## Palmitoyl-protein thioesterase ABHD10, mitochondrial (Abhd10) in Rattus norvegicus [Q5I0K5]

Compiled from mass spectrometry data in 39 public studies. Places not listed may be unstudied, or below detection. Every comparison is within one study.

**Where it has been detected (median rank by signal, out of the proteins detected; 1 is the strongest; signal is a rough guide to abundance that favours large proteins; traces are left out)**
spinal cord [no. 380 of 6200 (3 studies, 300 to 2000)]
testis [no. 1000 of 3000 (4 studies, 890 to 1700)]
atrial cardiomyocytes [no. 1400 of 4400 (1 study)]
cerebellum molecular layer [no. 1800 of 5100 (1 study)]
cerebellar white matter [no. 1800 of 4900 (1 study)]
heart ventricle [no. 1200 of 2100 (1 study)]
lateral septum [no. 1600 of 3800 (1 study)]
R28 cells [no. 1700 of 4200 (1 study)]
heart left ventricle [no. 1700 of 3400 (3 studies, 1500 to 1900)]
left atrium [no. 2300 of 5600 (1 study)]
right atrium [no. 2400 of 5700 (1 study)]
heart [no. 2200 of 4500 (6 studies, 1200 to 2500)]
PC12 cells [no. 1900 of 3600 (1 study)]
brain [no. 1800 of 2800 (3 studies, 1700 to 2100)]
right ventricle [no. 2500 of 5300 (1 study)]
left ventricle [no. 2800 of 5400 (1 study)]
hippocampus [no. 3500 of 8500 (2 studies, 3400 to 3500)]
nucleus accumbens [no. 2900 of 5900 (2 studies, 2800 to 3100)]
INS-1E cells [no. 3800 of 10000 (1 study)]
frontal cortex [no. 3000 of 5800 (2 studies, 2300 to 3700)]
INS-1 cells [no. 2800 of 5000 (1 study)]
cardiomyocytes [no. 2900 of 5500 (1 study)]
cultured neuronal cells [no. 3200 of 6300 (1 study)]
medial amygdala [no. 3100 of 4500 (1 study)]
trigeminal ganglion [no. 3300 of 4800 (1 study)]
bone marrow mesenchymal stromal cells [no. 4500 of 7300 (1 study)]
neurointermediate lobe of pituitary [no. 4500 of 7300 (2 studies, 4300 to 4700)]

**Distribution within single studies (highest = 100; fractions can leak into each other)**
testis 100, heart 51, brain 27, liver 15, down to kidney 7
testis 100, kidney 14, lung 6
fractions of INS-1E cells: membranes 100, whole 70, nucleus 42

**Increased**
angiotumoroid (tumor cells plus microvascular fragments) vs microvascular fragment spheroid — angiotumoroids of primary rat breast tumor cells co-cultured with adipose-derived microvascular fragments in low-attachment culture vs spheroids of rat adipose-derived microvascular fragments grown in low-attachment culture — 1.9× (n=4)

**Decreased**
spontaneously hypertensive vs Wistar Kyoto rats, both 40 weeks old — frontal cortex of 40-week-old rats — 1.6× (n=4)

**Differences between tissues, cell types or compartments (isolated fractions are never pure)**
nucleus vs total lysate — Rattus norvegicus INS-1E cells — 1.7× lower (n=3)
left atrium vs left ventricle — heart tissue of rats — 1.5× higher (n=3)
skeletal muscle vs heart — Rattus norvegicus — quantified only in heart (n=8, technical repeats)
testis vs liver, both fresh frozen — Rattus norvegicus — quantified only in testis frozen (n=4)
testis vs kidney — Rattus norvegicus — 7.1× higher (n=4)